== DNA-directed RNA polymerase subunit beta (RHTO_04931) in Rhodotorula toruloides ==

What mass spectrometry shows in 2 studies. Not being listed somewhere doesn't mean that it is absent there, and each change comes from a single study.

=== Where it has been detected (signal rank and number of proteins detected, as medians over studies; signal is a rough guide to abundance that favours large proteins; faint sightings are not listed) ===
• cultured cells  rank 1200 of 2800 (1 study)

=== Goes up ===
• Rhodotorula toruloides cells grown on xylose in batch bioreactors | 120 h stationary phase vs 48 h exponential phase | 1.8x (n=3)
• Rhodotorula toruloides cells grown on xylose in batch bioreactors | 168 h late stationary phase vs 48 h exponential phase | 1.8x (n=3)

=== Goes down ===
• Rhodotorula toruloides CBS 14 cells grown in batch bioreactor cultures under nitrogen limitation | xylose vs glucose as sole carbon source | 1.7x (n=3)